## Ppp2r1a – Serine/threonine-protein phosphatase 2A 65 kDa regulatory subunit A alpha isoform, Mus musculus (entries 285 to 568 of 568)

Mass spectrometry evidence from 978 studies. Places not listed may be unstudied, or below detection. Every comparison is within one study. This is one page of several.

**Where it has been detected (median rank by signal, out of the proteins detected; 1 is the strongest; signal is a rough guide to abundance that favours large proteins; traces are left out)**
  morula [no. 390 of 2400 (4 studies, 290 to 790)]
  lacrimal gland [no. 300 of 1500 (1 study)]
  pancreatic cancer organoids [no. 560 of 5100 (1 study)]
  brain interstitial fluid [no. 180 of 510 (1 study)]
  dendritic cells [no. 190 of 560 (1 study)]
  kidney [no. 570 of 4800 (28 studies, middle half 470 to 690)]
  lung endothelial cells [no. 250 of 900 (1 study)]
  splenic red pulp macrophages [no. 680 of 6400 (1 study)]
  bone marrow stromal cells [no. 240 of 800 (1 study)]
  colon absorptive progenitor cells [no. 340 of 1600 (1 study)]
  submandibular gland [no. 530 of 3900 (1 study)]
  lymph node fibroblastic reticular cells [no. 460 of 2800 (1 study)]
  colon enterocytes [no. 340 of 1500 (1 study)]
  prostate [no. 490 of 3100 (2 studies, 470 to 520)]
  lung tumor-derived cells [no. 380 of 1800 (1 study)]
  superior mesenteric artery [no. 440 of 2400 (1 study)]
  hematopoietic stem cells [no. 360 of 1500 (3 studies, 76 to 390)]
  sublingual gland [no. 570 of 3900 (1 study)]
  hepatocellular carcinoma tumor [no. 310 of 1100 (1 study)]
  aortic arch [no. 420 of 1900 (2 studies, 200 to 630)]
  myeloid-derived suppressor cells [no. 180 of 340 (1 study)]
  forearm bone [no. 760 of 6400 (1 study)]
  hematopoietic progenitor cells [no. 790 of 6600 (1 study)]
  bone marrow-derived dendritic cells (Mus musculus with Murine coronavirus) [no. 500 of 2600 (1 study)]
  cardiomyocytes [no. 420 of 1800 (3 studies, 310 to 490)]
  pelvis [no. 770 of 6100 (1 study)]
  Hoxb8-FL cells [no. 510 of 2600 (1 study)]
  pulmonary artery smooth muscle cells [no. 480 of 2200 (1 study)]
  MH22a cells [no. 800 of 6300 (1 study)]
  cerebral microvessels [no. 490 of 2300 (1 study)]
  skeletal muscle fibers [no. 420 of 1700 (2 studies, 280 to 560)]
  femur [no. 810 of 6200 (1 study)]
  kidney (Mus musculus with Mouse kidney parvovirus) [no. 480 of 2100 (1 study)]
  liver [no. 710 of 4500 (94 studies, middle half 610 to 840)]
  type II pneumocytes [no. 430 of 1600 (1 study)]
  Paneth cells [no. 730 of 4600 (1 study)]
  C2C12 myotubes [no. 670 of 3800 (3 studies, 320 to 710)]
  N9 microglia [no. 870 of 6300 (1 study)]
  inhibitory forebrain neurons [no. 670 of 3800 (1 study)]
  cornea [no. 350 of 1000 (2 studies)]
  colon secretory progenitor cells [no. 370 of 1100 (1 study)]
  round spermatids [no. 870 of 6100 (2 studies, 690 to 1100)]
  calvaria [no. 750 of 4600 (1 study)]
  small intestine epithelium [no. 730 of 4200 (2 studies, 720 to 730)]
  skeletal muscle endothelial cells [no. 320 of 810 (1 study)]
  liver-recruited macrophages [no. 770 of 4600 (1 study)]
  colon tuft cells [no. 330 of 830 (1 study)]
  ileum [no. 460 of 1600 (3 studies, 280 to 510)]
  colon epithelium (Mus musculus with Citrobacter rodentium) [no. 910 of 6300 (1 study)]
  E0771 cells [no. 900 of 6000 (1 study)]
  primary hepatocytes [no. 820 of 4900 (2 studies, 800 to 850)]
  mammary tumor cells [no. 620 of 2800 (2 studies, 340 to 910)]
  Paneth cells (Mus musculus with Salmonella enterica) [no. 820 of 4600 (1 study)]
  reticulocytes [no. 550 of 2000 (1 study)]
  tear fluid [no. 450 of 1300 (2 studies, 400 to 500)]
  hepatocytes [no. 910 of 5300 (4 studies, 710 to 1300)]
  cornea (Mus musculus with Homo sapiens) [no. 360 of 830 (1 study)]
  bronchoalveolar lavage fluid [no. 560 of 1900 (2 studies, 460 to 660)]
  tendon [no. 700 of 3000 (2 studies, 360 to 1000)]
  abscess interface (Mus musculus with Staphylococcus aureus) [no. 630 of 2200 (1 study)]
  saliva [no. 720 of 2700 (1 study)]
  kidney tubules [no. 1100 of 6100 (2 studies, 920 to 1200)]
  intestinal crypts [no. 860 of 3800 (2 studies, 650 to 1100)]
  LSK hematopoietic stem and progenitor cells [no. 560 of 1500 (1 study)]
  intestinal smooth muscle [no. 450 of 960 (1 study)]
  intestinal crypt (Paneth cell-enriched) [no. 470 of 1000 (1 study)]
  ileum (Mus musculus with Schistosoma mansoni) [no. 490 of 1100 (1 study)]
  intestinal dendritic cells [no. 370 of 580 (1 study)]
  intestinal villus [no. 490 of 1000 (1 study)]
  colonic mucus [no. 600 of 1500 (1 study)]
  cancer-associated fibroblasts [no. 1200 of 5500 (1 study)]
  blood plasma [no. 520 of 1100 (3 studies, 310 to 590)]
  heart endothelial cells [no. 470 of 820 (1 study)]
  ear dermis [no. 770 of 2000 (1 study)]
  trachea [no. 640 of 1300 (1 study)]
  kidney abscess (Mus musculus with Staphylococcus aureus) [no. 820 of 2100 (1 study)]
  cecal submucosal edema [no. 820 of 2100 (1 study)]
  ascites [no. 770 of 1500 (2 studies, 640 to 900)]
  back skin dermis [no. 880 of 1900 (1 study)]
  kidney cortex [no. 870 of 1800 (1 study)]
  lineage-negative bone marrow cells [no. 1300 of 4000 (1 study)]
  cerebrospinal fluid [no. 1100 of 1900 (3 studies, 1000 to 1100)]
  hippocampal graft (Homo sapiens with Mus musculus) [no. 4500 of 7600 (1 study)]

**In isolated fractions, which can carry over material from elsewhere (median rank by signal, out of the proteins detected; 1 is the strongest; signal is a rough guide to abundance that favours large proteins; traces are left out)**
  cortical neuron neurites, neurites [no. 48 of 4500 (1 study)]
  cerebral cortex, cytosol [no. 74 of 8200 (1 study)]
  hippocampus, cytosol [no. 81 of 7800 (1 study)]
  hippocampus, FACS-sorted mossy fiber synaptosomes [no. 55 of 2400 (1 study)]
  lung, nuclear extract [no. 100 of 7400 (1 study)]
  dermal microvascular endothelial cells, extracellular vesicles [no. 77 of 3300 (1 study)]
  cerebral cortex, synaptic fraction [no. 60 of 1700 (1 study)]
  cortical neuron soma, soma [no. 120 of 5800 (1 study)]
  cerebral cortex, synaptosomes [no. 150 of 6400 (2 studies, 120 to 180)]
  brain, synaptoneurosomes [no. 130 of 4300 (1 study)]
  MC38 cells, culture medium [no. 90 of 1800 (1 study)]
  embryonic fibroblasts, cytoplasm [no. 97 of 2000 (1 study)]
  inferior colliculus, synaptosome-enriched P2 fraction [no. 160 of 4700 (1 study)]
  hippocampus, soluble fraction [no. 88 of 1500 (1 study)]
  frontal cortex, synaptosomes [no. 130 of 3000 (1 study)]
  brain, amyloid plaques [no. 61 of 610 (1 study)]
  striatum, synaptosomes [no. 220 of 7800 (1 study)]
  astrocytes, culture medium [no. 160 of 3400 (1 study)]
  cortical neurons, axons [no. 92 of 1100 (1 study)]
  pancreatic cancer cells, culture medium [no. 150 of 2800 (1 study)]
  bone marrow, cytoplasm [no. 240 of 7300 (1 study)]
  striatum synaptosomes, synaptosomes [no. 140 of 2500 (1 study)]
  primary myoblasts, cytoplasm [no. 180 of 3800 (1 study)]
  hippocampus, synaptosomes [no. 190 of 3900 (6 studies, 17 to 400)]
  cerebral cortex, synaptoneurosomes [no. 230 of 5500 (2 studies, 170 to 280)]
  cortical neurons, membranes [no. 140 of 1900 (1 study)]
  embryonic stem cells, cytosol [no. 180 of 3300 (1 study)]
  small intestinal epithelial cells, cytosol [no. 220 of 4900 (1 study)]
  bone marrow neutrophils, neutrophil extracellular traps [no. 210 of 4600 (1 study)]
  C2C12 cells, cytoplasm [no. 270 of 6900 (1 study)]
  hippocampus, P2 membrane fraction [no. 180 of 2900 (1 study)]
  triceps brachii muscle, soluble fraction [no. 91 of 720 (1 study)]
  brain, synaptosomes [no. 140 of 1800 (1 study)]
  cortical cultures, culture medium (Mus musculus with Human alphaherpesvirus 1) [no. 180 of 2600 (1 study)]
  kidney, nuclear extract [no. 300 of 7200 (1 study)]
  MH-S cells, extracellular vesicles [no. 230 of 4300 (1 study)]
  hepatic stellate cells, cytosol [no. 200 of 3100 (1 study)]
  brain microvessels, microvascular fragments [no. 340 of 9100 (1 study)]
  cortical cultures, culture medium [no. 180 of 2500 (1 study)]
  TKE2 cells, extracellular vesicles [no. 130 of 1200 (1 study)]
  9091 pancreatic cancer cells, culture medium [no. 190 of 2700 (1 study)]
  bone marrow neutrophils, neutrophil extracellular traps (Mus musculus with SFTS virus) [no. 240 of 4200 (1 study)]
  SCLC cells, extracellular vesicles [no. 180 of 2300 (1 study)]
  E0771 LM2 cells, plasma membrane [no. 220 of 3300 (1 study)]
  brain, membranes [no. 240 of 3700 (4 studies, 210 to 410)]
  T-cell blasts, T-cell immunological synaptosomes [no. 230 of 3300 (1 study)]
  cerebellar neurons, axons [no. 140 of 1100 (1 study)]
  striatum, synaptic membranes [no. 210 of 2700 (2 studies, 170 to 250)]
  liver, nuclear extract [no. 340 of 6500 (1 study)]
  prefrontal cortex, synaptic membranes [no. 230 of 3100 (1 study)]
  T-cell blasts, exosomes [no. 240 of 3100 (1 study)]
  hippocampus, synaptic membranes [no. 240 of 2900 (1 study)]
  spinal cord, insoluble fraction [no. 270 of 3800 (1 study)]
  synaptosomes [no. 210 of 2300 (2 studies, 200 to 230)]
  cerebral cortex, synaptic membranes [no. 150 of 1100 (1 study)]
  pancreas, soluble fraction [no. 290 of 4000 (1 study)]
  brain, mitochondria [no. 220 of 2400 (3 studies, 190 to 420)]
  cerebellum, synaptic membranes [no. 260 of 3000 (1 study)]
  striatum, crude synaptosomes [no. 130 of 830 (1 study)]
  forebrain, integral membranes [no. 210 of 1900 (1 study)]
  brain and spinal cord, myelin [no. 320 of 4400 (1 study)]
  gastrocnemius muscle, soluble fraction [no. 320 of 4300 (1 study)]
  neocortex, 80S ribosomes [no. 230 of 2200 (1 study)]
  embryonic fibroblasts, membranes [no. 290 of 3700 (1 study)]
  4T1 cells, extracellular vesicles [no. 160 of 1100 (1 study)]
  epiblast stem cells, chromatin [no. 320 of 4000 (1 study)]
  skeletal muscle, soluble fraction [no. 280 of 3100 (1 study)]
  MIN6 cells, extracellular vesicles [no. 160 of 1100 (1 study)]
  mesothelial cells, cytosol [no. 330 of 4200 (1 study)]
  cancer-associated fibroblasts, culture medium [no. 300 of 3400 (1 study)]
  brain, extracellular vesicles [no. 210 of 1600 (4 studies, 69 to 390)]
  small intestine, extracellular vesicles [no. 160 of 900 (1 study)]
  C2C12 cells, nucleus [no. 410 of 5800 (1 study)]
  brain endothelial cells, extracellular vesicles [no. 380 of 4900 (1 study)]
  skeletal muscle, cytosol [no. 210 of 1500 (1 study)]
  heart left ventricle, soluble fraction [no. 340 of 3800 (1 study)]
  lung, soluble fraction [no. 240 of 1900 (1 study)]
  striatum, synaptic mitochondria [no. 180 of 1000 (1 study)]
  small intestinal epithelial cells, membranes [no. 460 of 6400 (1 study)]
  8661 pancreatic cancer cells, culture medium [no. 300 of 2600 (1 study)]
  embryonic stem cells, nuclear extract [no. 340 of 3200 (2 studies, 300 to 380)]
  Renca cells, extracellular vesicles [no. 170 of 840 (1 study)]
  M1 myeloid leukemia cells, cell surface [no. 170 of 800 (1 study)]
  early differentiated embryonic stem cells, chromatin [no. 400 of 4200 (1 study)]
  retina photoreceptor segments, photoreceptor segments [no. 340 of 3000 (1 study)]
  urinary bladder, integral membranes [no. 270 of 1800 (1 study)]
  Tm1 cells, culture medium [no. 190 of 940 (1 study)]
  Melan-a cells, culture medium [no. 180 of 850 (1 study)]
  lung, integral membranes [no. 290 of 2200 (1 study)]
  induced regulatory T cells, cell surface [no. 310 of 2400 (1 study)]
  gonadal white adipocytes, culture medium [no. 540 of 6900 (1 study)]
  lung, extracellular vesicles [no. 400 of 3600 (1 study)]
  stem cells, chromatin [no. 440 of 4300 (1 study)]
  retina, membranes [no. 350 of 2600 (2 studies, 130 to 570)]
  brain endothelial cells, culture medium [no. 310 of 2000 (1 study)]
  MC3T3-E1 cells, matrix vesicles [no. 280 of 1600 (1 study)]
  RAW264.7 cells, culture medium [no. 180 of 680 (1 study)]
  lung, insoluble fraction [no. 320 of 2000 (1 study)]
  neocortex, polysomes [no. 320 of 2000 (1 study)]
  bone marrow c-Kit+ cells, culture medium [no. 230 of 1000 (1 study)]
  striatum, extracellular vesicles [no. 200 of 790 (1 study)]
  embryonic stem cells, acid-extracted histones [no. 250 of 1200 (1 study)]
  bone marrow-derived macrophages, culture medium [no. 250 of 1200 (1 study)]
  bone marrow, membranes [no. 680 of 8500 (1 study)]
  Melan-A cells, extracellular vesicles [no. 210 of 830 (1 study)]
  iKras PDAC cells, OOPS organic phase [no. 380 of 2600 (1 study)]
  brain, nucleus [no. 410 of 3100 (1 study)]
  bone marrow-derived macrophages, extracellular vesicles [no. 220 of 830 (1 study)]
  liver, nucleus [no. 400 of 2800 (1 study)]
  retina outer nuclear layer, outer nuclear layer [no. 430 of 3200 (1 study)]
  skeletal muscle, myofibrillar fraction [no. 260 of 1100 (1 study)]
  GT1-7 cells, light organelle pellet [no. 470 of 3500 (1 study)]
  hepatocytes, culture medium [no. 300 of 1400 (1 study)]
  liver, extracellular vesicles [no. 300 of 1400 (1 study)]
  heart, membranes [no. 510 of 3800 (2 studies, 320 to 700)]
  intestinal organoids, mitochondria [no. 430 of 2700 (1 study)]
  cytotoxic T cells, extracellular vesicles [no. 280 of 1100 (2 studies, 140 to 420)]
  embryonic stem cells, nucleus [no. 560 of 4200 (3 studies, 230 to 820)]
  J774 macrophages, light membranes [no. 480 of 3100 (1 study)]
  cultured cancer cell lines, extracellular vesicles [no. 320 of 1400 (1 study)]
  B16-F1 cells, extracellular vesicles [no. 330 of 1500 (1 study)]
  liver, cytoplasm [no. 720 of 6600 (1 study)]
  testis, 80S ribosomes [no. 330 of 1400 (1 study)]
  C2C12 myotubes, culture medium [no. 310 of 1200 (1 study)]
  dental epithelium, nucleus [no. 400 of 2000 (1 study)]
  hepatic stellate cells, membranes [no. 560 of 3900 (1 study)]
  Neuro-2a cells, soluble fraction [no. 330 of 1300 (1 study)]
  mesothelial cells, membranes [no. 730 of 6000 (1 study)]
  brain, pericentric heterochromatin [no. 510 of 2800 (1 study)]
  cytotoxic T cells, culture medium [no. 310 of 1000 (1 study)]
  liver, pericentric heterochromatin [no. 450 of 2100 (1 study)]
  B16-F1R2 cells, extracellular vesicles [no. 380 of 1500 (1 study)]
  iKras PDAC cells, RNA-bound proteins (OOPS interface) [no. 460 of 2200 (1 study)]
  embryonic fibroblasts, culture medium [no. 480 of 2300 (2 studies, 250 to 710)]
  B16-F10 cells, extracellular vesicles [no. 410 of 1500 (1 study)]
  brain, myelin [no. 450 of 1600 (1 study)]
  pluripotent stem cells, chromatin [no. 850 of 5600 (1 study)]
  GT1-7 cells, mitochondria [no. 680 of 3400 (1 study)]
  embryonic stem cells, mitotic chromosomes [no. 650 of 3100 (1 study)]
  reprogrammed hepatocytes, culture medium [no. 480 of 1700 (1 study)]
  Engelbreth-Holm-Swarm sarcoma, extracellular matrix [no. 480 of 1600 (1 study)]
  embryonic stem cells, chromatin [no. 750 of 3900 (4 studies, 450 to 1300)]
  brown adipose tissue, mitochondria [no. 820 of 4300 (1 study)]
  liver, post-nuclear supernatant [no. 820 of 3800 (1 study)]
  liver, membranes [no. 800 of 3500 (1 study)]
  heart, mitochondria [no. 820 of 3000 (1 study)]

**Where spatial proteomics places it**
  cytosol [E14TG2a cells, RAW264.7 cells]

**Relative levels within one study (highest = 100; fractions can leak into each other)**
  brain 100, liver 44, kidney 34
  thymus 100, spleen 72, lung 32, kidney 23
  brain 100, liver 36, kidney 35
  brain 100, lung 44, gonadal adipose tissue 36, large intestine 33, down to liver 14
  fractions of neural stem cells: cytosol 100, whole 62, nucleus 33
  rod photoreceptors 100, cone photoreceptors 83, retina 40
  fractions of 4T1 cells: large extracellular vesicles 100, 2800 g pellet 94, blebbisomes 57, small extracellular vesicles 48, down to motile vesicles 15

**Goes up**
  5 days after Trypanosoma brucei brucei infection vs before infection, in haptoglobin-knockout mice — blood plasma of haptoglobin-knockout mice — 2.1× (n=4)
  postnatal day 5 vs day 2 — oocytes isolated from mouse ovaries — 1.7× (n=6)
  24 h 2D culture of primary hepatocytes vs whole liver — primary hepatocytes isolated from liver of adult male C57BL/6NTac mice and 2D-cultured vs liver of adult male C57BL/6NTac mice — 2.2× (n=8)
  IFN-γ activation vs resting — phagosomes isolated from RAW264.7 mouse macrophages — 2.5× (n=3)

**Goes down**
  low-quality vs standard-quality feeder layer, medium at 6 h — conditioned medium of lethally irradiated mouse 3T3-J2 fibroblast feeder cells — 2.1× (n=3)
  aged vs postnatal day 25 — brain of mice — 3.8× (n=3)
  wild-type Citrobacter rodentium infection vs uninfected — intestinal epithelial cells isolated from the colon of mice — 1.4× (n=2)
  DEN-induced tumor vs saline-treated liver — mitochondria isolated from liver of adult C3H/HeJ mice — 2.1× (n=8)
  IgE and IL-4 vs untreated — cultured primary mouse mast cells — 1.6× (n=4)
  day 21 vs day 7 of osteogenic differentiation — matrix vesicles isolated from extracellular matrix of MC3T3-E1 mouse osteoblast cultures — 1.6× (n=3)
  4F mini-oocytes (day 21) vs in vivo fully grown oocytes — oocyte-like cells (mini-oocytes) induced in culture from mouse embryonic stem cells vs fully grown oocytes collected from ovaries of mice — 1.6× (n=3)

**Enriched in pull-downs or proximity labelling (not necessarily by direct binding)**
  FZD4-BioID pull-down vs GFP-BioID pull-down — streptavidin pull-downs of V5-FZD4-BioID from mouse bEnd.3 brain endothelial cells vs streptavidin pull-downs of GFP-BioID from mouse bEnd.3 brain endothelial cells — 4× (n=2)
  VGLL3-Flag pull-down vs empty vector control, differentiated myotubes — anti-FLAG pull-downs from mouse C2C12 myotubes differentiated for 72 h and transduced with retrovirus — 3× (n=3)
  CD5-OST pull-down vs wild-type control pull-down, not stimulated — Strep-Tactin pull-downs from short-term expanded primary CD4+ T cells of mice — 4.2× (n=3)
  CD5-OST pull-down vs wild-type control pull-down, anti-CD3 and anti-CD4 stimulation for 30 s — Strep-Tactin pull-downs from short-term expanded primary CD4+ T cells of mice — 4.4× (n=3)
  CD5-OST pull-down vs wild-type control pull-down, anti-CD3 and anti-CD4 stimulation for 120 s — Strep-Tactin pull-downs from short-term expanded primary CD4+ T cells of mice — 4.8× (n=3)
  CD5-OST pull-down vs wild-type control pull-down, anti-CD3 and anti-CD4 stimulation for 300 s — Strep-Tactin pull-downs from short-term expanded primary CD4+ T cells of mice — 4.6× (n=3)
  wild-type bait pull-down vs control pull-down — affinity pull-downs from cultured mouse cells — 3.4× (n=3)
  TBK1 pull-down vs GFP alone — affinity pull-downs from cultured mouse cells — 2.8× (n=8)
  TUBA4A pull-down vs GFP alone — affinity pull-downs from cultured mouse cells — 4.3× (n=8)
  10 µM sterculic acid vs vehicle, no LPS — streptavidin pull-downs of biotin-tetrazine clicked proteins from mouse DC2.4 dendritic cells — 2.8× (n=3)
  10 µM sterculic acid vs vehicle, both after 100 ng/mL LPS for 24 h — streptavidin pull-downs of biotin-tetrazine clicked proteins from mouse DC2.4 dendritic cells — 2.8× (n=3)
  microcystin-LR beads vs empty beads, double knockout cells — microcystin-LR bead pull-downs from mouse embryonic fibroblasts — 8.2× (n=3)
  Mta3-FLAG pull-down vs untagged control pull-down — anti-FLAG pull-downs from nuclear extracts of mouse E14 embryonic stem cells — quantified only in Mta3 bait (n=3, technical repeats)
  mTurbo-RBM7 (10 min biotin) vs untagged cells (10 min biotin) — streptavidin pull-downs from mouse embryonic stem cells — 22× (n=3)
  GST-Zfp697 pull-down vs GST alone — GST pull-downs from nuclear extracts of livers of adult male C57BL/6N mice — quantified only in GST-Zfp697 (n=3)
  APEX2 labeling vs APEX2-negative control — streptavidin pull-downs from medial forebrain bundle of adult mice with APEX2 expressed in dopaminergic neurons — 2.2× (n=4)
  GFP-liprin-α1 pull-down vs GFP alone, stimulated glucose — anti-GFP pull-downs from mouse MIN6 cells expressing GFP-liprin-α1 vs anti-GFP pull-downs from mouse MIN6 cells expressing GFP — 11× (n=3)
  HA-mGBP2 pull-down vs empty vector pull-down, both infected with Toxoplasma gondii ME49 for 2 h — anti-HA pull-downs from IFN-γ-stimulated mGBP2-knockout mouse embryonic fibroblasts — 3.5× (n=5)

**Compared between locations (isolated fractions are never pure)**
  MoVes vs small EVs — extracellular vesicles from mouse 4T1 breast cancer cells — 2.7× lower (n=3)
  MoVes vs large EVs — extracellular vesicles from mouse 4T1 breast cancer cells — 7.3× lower (n=3)
  brain capillary fraction vs whole brain lysate — Mus musculus — 5.5× lower (n=4)
  isolated brain endothelial cells vs full brain tissue — Mus musculus — 2.7× lower (n=4)
  heart vs skeletal muscle — Mus musculus — 1.4× lower (n=4)
  kidney vs brain — Mus musculus — 3× lower (n=2)
  kidney vs brain — Mus musculus — 2.9× lower (n=2)
  liver vs brain — Mus musculus — 2.3× lower (n=2)
  liver vs brain — Mus musculus — 2.8× lower (n=2)
  lung vs liver — Mus musculus membranes — 2.9× higher (n=3)
  lung vs liver, ZT7 — Mus musculus nuclear extract — 2.6× higher (n=3)
  nucleus vs whole cell input — mouse neural stem cells — 1.8× lower (n=4)
  nucleus vs cytosol — mouse neural stem cells — 2.8× lower (n=4)
  TIS vs parental cell lysate — Mus musculus T-cell blasts — 1.5× higher (n=3)
  exosomes vs parental cell lysate — Mus musculus T-cell blasts — 1.6× higher (n=3)
  TIS vs parental cell lysate — Mus musculus T-cell blasts — 2.1× higher (n=3)
  telencephalon vs cerebellum — Mus musculus — 1.3× higher (n=4)

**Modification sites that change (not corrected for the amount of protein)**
  S120 phosphorylation (Q76MZ3): TrkC D240A;D242A knock-in vs wild type — cortex of 4-6 week-old mice — 1.5× lower (n=4)